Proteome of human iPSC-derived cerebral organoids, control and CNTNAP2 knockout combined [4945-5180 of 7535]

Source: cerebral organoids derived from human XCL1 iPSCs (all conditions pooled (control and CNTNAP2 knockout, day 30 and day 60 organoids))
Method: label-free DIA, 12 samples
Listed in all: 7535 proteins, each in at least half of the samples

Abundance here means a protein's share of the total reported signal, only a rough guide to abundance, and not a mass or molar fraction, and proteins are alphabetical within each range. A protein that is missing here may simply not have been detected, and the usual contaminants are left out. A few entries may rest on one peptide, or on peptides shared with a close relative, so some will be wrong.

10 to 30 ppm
Activator of basal transcription 1 (ABT1)
Ankyrin repeat and KH domain-containing protein 1 (ANKHD1)
APL5
BRD4-interacting chromatin-remodeling complex-associated protein (BICRA)
Caspase activity and apoptosis inhibitor 1 (CAAP1)
CD99 antigen (CD99)
Small ribosomal subunit protein mS37 (CHCHD1)
CXXC-type zinc finger protein 1 (CXXC1)
Putative ATP-dependent RNA helicase DHX57 (DHX57)
GEM-interacting protein (GMIP)
Katanin p60 ATPase-containing subunit A-like 1 (KATNAL1)
Uncharacterized protein KIAA0930 (KIAA0930)
Cytosolic 5'-nucleotidase 3A (NT5C3A)
Arginine/serine-rich protein PNISR (PNISR)
Receptor expression-enhancing protein 3 (REEP3)
Paired amphipathic helix protein Sin3b (SIN3B)
Snurportin-1 (SNUPN)
Phosphatidate cytidylyltransferase, mitochondrial (TAMM41)
Troponin C, skeletal muscle (TNNC2)

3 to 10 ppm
Multidrug resistance-associated protein 1 (ABCC1)
Tyrosine-protein kinase ABL1 (ABL1)
Acyl-CoA synthetase short-chain family member 3, mitochondrial (ACSS3)
Androglobin (ADGB)
Anterior gradient protein 2 homolog (AGR2)
Ankyrin repeat and LEM domain-containing protein 2 (ANKLE2)
Anoctamin-10 (ANO10)
Anthrax toxin receptor 1 (ANTXR1)
Arf-GAP with Rho-GAP domain, ANK repeat and PH domain-containing protein 1 (ARAP1)
ADP-ribosylation factor-related protein 1 (ARFRP1)
Rho GTPase-activating protein 12 (ARHGAP12)
LisH domain-containing protein ARMC9 (ARMC9)
Astrotactin-2 (ASTN2)
Cell death regulator Aven (AVEN)
Transcription regulator protein BACH2 (BACH2)
Bromodomain-containing protein 7 (BRD7)
BSD domain-containing protein 1 (BSDC1)
Nuclear nucleic acid-binding protein C1D (C1D)
CDK5 and ABL1 enzyme substrate 2 (CABLES2)
F-actin-uncapping protein LRRC16A (CARMIL1)
Endosialin (CD248)
Cell division cycle protein 27 homolog (CDC27)
Cadherin-6 (CDH6)
Cyclin-dependent kinase 13 (CDK13)
Cyclin-dependent kinase 16 (CDK16)
Cyclin-dependent kinase 7 (CDK7)
Cilia- and flagella-associated protein 298 (CFAP298)
Choline/ethanolamine kinase (CHKB)
N-chimaerin (CHN1)
Protein Churchill (CHURC1)
Cytosolic iron-sulfur assembly component 3 (CIAO3)
Cytoskeleton-associated protein 2 (CKAP2)
C-type lectin domain family 11 member A (CLEC11A)
Citramalyl-CoA lyase, mitochondrial (CLYBL)
Contactin-4 (CNTN4)
Collagen alpha-6(IV) chain (COL4A6)
Atypical kinase COQ8A, mitochondrial (COQ8A)
Peroxisomal carnitine O-octanoyltransferase (CROT)
Alpha-crystallin B chain (CRYAB)
RNA polymerase II subunit A C-terminal domain phosphatase (CTDP1)
CBP80/20-dependent translation initiation factor (CTIF)
Uncharacterized protein CXorf38 (CXorf38)
D-2-hydroxyglutarate dehydrogenase, mitochondrial (D2HGDH)
Disabled homolog 2-interacting protein (DAB2IP)
DENN domain-containing protein 2A (DENND2A)
DENN domain-containing protein 2B (DENND2B)
Disks large homolog 5 (DLG5)
DnaJ homolog subfamily C member 12 (DNAJC12)
2-(3-amino-3-carboxypropyl)histidine synthase subunit 2 (DPH2)
Kinetochore-associated protein DSN1 homolog (DSN1)
D-aminoacyl-tRNA deacylase 2 (DTD2)
Probable E3 ubiquitin-protein ligase DTX3 (DTX3)
Cytoplasmic dynein 2 heavy chain 1 (DYNC2H1)
Endothelin-converting enzyme 1 (ECE1)
Protein EFR3 homolog B (EFR3B)
Echinoderm microtubule-associated protein-like 2 (EML2)
Epidermal growth factor receptor substrate 15 (EPS15)
Erbin (ERBIN)
General transcription and DNA repair factor IIH helicase subunit XPD (ERCC2)
Exostosin-like 2 (EXTL2)
40-kDa huntingtin-associated protein (F8A1)
FAS-associated death domain protein (FADD)
Protein FAM133B (FAM133B)
Glycosaminoglycan xylosylkinase (FAM20B)
FAST kinase domain-containing protein 5, mitochondrial (FASTKD5)
F-box/LRR-repeat protein 18 (FBXL18)
Fibroblast growth factor receptor 3 (FGFR3)
Polyphosphoinositide phosphatase (FIG4)
Peptidyl-prolyl cis-trans isomerase FKBP14 (FKBP14)
Leucine-rich repeat transmembrane protein FLRT2 (FLRT2)
Fibrous sheath-interacting protein 2 (FSIP2)
GRB2-associated-binding protein 2 (GAB2)
Growth arrest-specific protein 7 (GAS7)
Glutamyl-tRNA(Gln) amidotransferase subunit B, mitochondrial (GATB)
Glycerol kinase (GK)
G patch domain-containing protein 11 (GPATCH11)
General transcription factor IIE subunit 1 (GTF2E1)
HAUS augmin-like complex subunit 3 (HAUS3)
HAUS augmin-like complex subunit 4 (HAUS4)
HAUS augmin-like complex subunit 8 (HAUS8)
Homer3
Heat shock 70 kDa protein 12A (HSPA12A)
Serine protease HTRA1 (HTRA1)
Phosphatidylinositide phosphatase SAC2 (INPP5F)
Inositol polyphosphate 5-phosphatase K (INPP5K)
Integrator complex subunit 9 (INTS9)
Ras GTPase-activating-like protein IQGAP3 (IQGAP3)
Integrin alpha-7 (ITGA7)
Kelch repeat and BTB domain-containing protein 6 (KBTBD6)
Potassium channel subfamily K member 10 (KCNK10)
BTB/POZ domain-containing adapter for CUL3-mediated RhoA degradation protein 3 (KCTD10)
Lysine-specific demethylase 5C (KDM5C)
Uncharacterized protein KIAA1143 (KIAA1143)
Kinesin-like protein KIF22 (KIF22)
Kinesin-like protein KIF2C (KIF2C)
Kinesin-like protein KIFC1 (KIFC1)
L-2-hydroxyglutarate dehydrogenase, mitochondrial (L2HGDH)
Ligand-dependent corepressor (LCOR)
Beta-1,3-N-acetylglucosaminyltransferase lunatic fringe (LFNG)
G-protein coupled receptor-associated protein LMBRD2 (LMBRD2)
Leucine-rich repeat neuronal protein 1 (LRRN1)
Dual specificity mitogen-activated protein kinase kinase 7 (MAP2K7)
Acyl-coenzyme A thioesterase MBLAC2 (MBLAC2)
Guanine nucleotide exchange factor DBS (MCF2L)
Homeobox protein Meis2 (MEIS2)
MAX gene-associated protein (MGA)
Ubiquitin carboxyl-terminal hydrolase MINDY-1 (MINDY1)
Malonyl-CoA decarboxylase, mitochondrial (MLYCD)
Large ribosomal subunit protein bL28m (MRPL28)
Large ribosomal subunit protein mL55 (MRPL55)
Small ribosomal subunit protein uS14m (MRPS14)
Small ribosomal subunit protein mS34 (MRPS34)
Small ribosomal subunit protein bS6m (MRPS6)
Translation initiation factor IF-2, mitochondrial (MTIF2)
Maturin (MTURN)
Myosin-IIIb (MYO3B)
Neutral cholesterol ester hydrolase 1 (NCEH1)
Nuclear factor NF-kappa-B p100 subunit (NFKB2)
60S ribosomal export protein NMD3 (NMD3)
Nucleolar complex protein 4 homolog (NOC4L)
Neuropilin-1 (NRP1)
NRXN2
Endonuclease III-like protein 1 (NTHL1)
Diphosphoinositol polyphosphate phosphohydrolase 3-alpha (NUDT10)
Nucleotide triphosphate diphosphatase NUDT15 (NUDT15)
Nucleolar and spindle-associated protein 1 (NUSAP1)
2-oxoglutarate and iron-dependent oxygenase domain-containing protein 3 (OGFOD3)
Esterase OVCA2 (OVCA2)
Oxidoreductase NAD-binding domain-containing protein 1 (OXNAD1)
Partitioning defective 3 homolog (PARD3)
Partitioning defective 6 homolog beta (PARD6B)
Presenilin-associated rhomboid-like protein, mitochondrial (PARL)
Probable proline--tRNA ligase, mitochondrial (PARS2)
Protocadherin-7 (PCDH7)
cGMP-dependent 3',5'-cyclic phosphodiesterase (PDE2A)
[Pyruvate dehydrogenase (acetyl-transferring)] kinase isozyme 3, mitochondrial (PDK3)
Phosphoglycerate mutase 2 (PGAM2)
Pleckstrin homology-like domain family B member 2 (PHLDB2)
Phytanoyl-CoA dioxygenase, peroxisomal (PHYH)
cAMP-dependent protein kinase inhibitor gamma (PKIG)
Plexin-A4 (PLXNA4)
Mismatch repair endonuclease PMS2 (PMS2)
DNA polymerase subunit gamma-2 (POLG2)
POU domain, class 3, transcription factor 4 (POU3F4)
Liprin-alpha-2 (PPFIA2)
Proline-rich protein PRCC (PRCC)
Prolargin (PRELP)
Protein arginine N-methyltransferase 2 (PRMT2)
Serine/threonine-protein kinase H2 (PSKH2)
Proteasome activator complex subunit 4 (PSME4)
Pituitary tumor-transforming gene 1 protein-interacting protein (PTTG1IP)
Ras-related protein Rab-3D (RAB3D)
RCC1 domain-containing protein 1 (RCCD1)
E3 ubiquitin-protein ligase RNF220 (RNF220)
Ribose-5-phosphate isomerase (RPIA)
Ribonuclease P protein subunit p38 (RPP38)
Probable ribosome biogenesis protein RLP24 (RSL24D1)
Retrotransposon-like protein 1 (RTL1)
RUN and FYVE domain-containing protein 2 (RUFY2)
Protein S100-B (S100B)
Sarcosine dehydrogenase, mitochondrial (SARDH)
Lathosterol oxidase (SC5D)
Protein SCAI (SCAI)
Serine dehydratase-like (SDSL)
Semaphorin-3C (SEMA3C)
O-phosphoseryl-tRNA(Sec) selenium transferase (SEPSECS)
Vesicle transport protein SFT2B (SFT2D2)
Sideroflexin-4 (SFXN4)
SH3 domain-binding protein 4 (SH3BP4)
SH3 domain-binding protein 5-like (SH3BP5L)
Long-chain fatty acid transport protein 4 (SLC27A4)
Sodium-coupled neutral amino acid transporter 7 (SLC38A7)
Sarcolemmal membrane-associated protein (SLMAP)
Small integral membrane protein 1 (SMIM1)
Beta-1-syntrophin (SNTB1)
Sorting nexin-11 (SNX11)
Transcription factor SOX-11 (SOX11)
Maspardin (SPG21)
Helicase SRCAP (SRCAP)
Serine/threonine-protein kinase 11-interacting protein (STK11IP)
Synaptogyrin-2 (SYNGR2)
Transcription initiation factor TFIID subunit 5 (TAF5)
TBC1 domain family member 10A (TBC1D10A)
Tudor and KH domain-containing protein (TDRKH)
Teneurin-2 (TENM2)
Transforming growth factor-beta receptor-associated protein 1 (TGFBRAP1)
Thrombospondin-2 (THBS2)
tRNA (guanine(6)-N(2))-methyltransferase THUMP3 (THUMPD3)
Complex I assembly factor TMEM126B, mitochondrial (TMEM126B)
Trimeric intracellular cation channel type B (TMEM38B)
Mechanosensitive cation channel TMEM63B (TMEM63B)
Mitochondrial import receptor subunit TOM40B (TOMM40L)
TOR1AIP2
EKC/KEOPS complex subunit TPRKB (TPRKB)
TNF receptor-associated factor 3 (TRAF3)
Tetraspanin-9 (TSPAN9)
Tetratricopeptide repeat protein 9A (TTC9)
Ubiquitin-associated and SH3 domain-containing protein B (UBASH3B)
Ubiquitin-conjugating enzyme E2 D1 (UBE2D1)
Ubiquitin-conjugating enzyme E2 Q1 (UBE2Q1)
E3 ubiquitin-protein ligase UBR1 (UBR1)
E3 ubiquitin-protein ligase UBR3 (UBR3)
Ubiquitin domain-containing protein 2 (UBTD2)
Serine/threonine-protein kinase ULK3 (ULK3)
UROS
Ubiquitin carboxyl-terminal hydrolase 3 (USP3)
UV radiation resistance-associated gene protein (UVRAG)
Vezatin (VEZT)
WD repeat-containing protein 46 (WDR46)
Whirlin (WHRN)
E3 SUMO-protein ligase ZBED1 (ZBED1)
Zinc finger CCHC domain-containing protein 17 (ZCCHC17)
Zinc finger protein 185 (ZNF185)
Zinc finger protein 280C (ZNF280C)
Zinc finger protein 574 (ZNF574)
Zinc finger protein 768 (ZNF768)
Protein zyg-11 homolog B (ZYG11B)